== Dissolved organic matter in seawater during phytoplankton blooms, marine microbial community ==

Bulk seawater was collected during two phytoplankton blooms and filtered. The dissolved organic matter was concentrated by solid-phase extraction on a PPL resin and analysed by untargeted liquid chromatography–tandem mass spectrometry. Compounds were named by matching their fragmentation spectra against reference libraries, so only a small share of the dissolved molecules can be identified.

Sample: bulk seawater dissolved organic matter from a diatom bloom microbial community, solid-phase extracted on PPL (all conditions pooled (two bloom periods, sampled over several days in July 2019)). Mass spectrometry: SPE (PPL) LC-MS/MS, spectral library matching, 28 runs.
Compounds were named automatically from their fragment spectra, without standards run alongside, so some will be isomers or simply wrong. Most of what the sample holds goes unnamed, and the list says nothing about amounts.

Domoic acid: seen in 23 of 28 runs; Dihydroactinidiolide: seen in 2 of 28 runs.

Domoic acid is a neurotoxin made by Pseudo-nitzschia diatoms, and it was matched in most runs, which suggests that toxin-producing diatoms were part of the bloom community. Dihydroactinidiolide is a breakdown product of carotenoids, consistent with degrading algal pigments.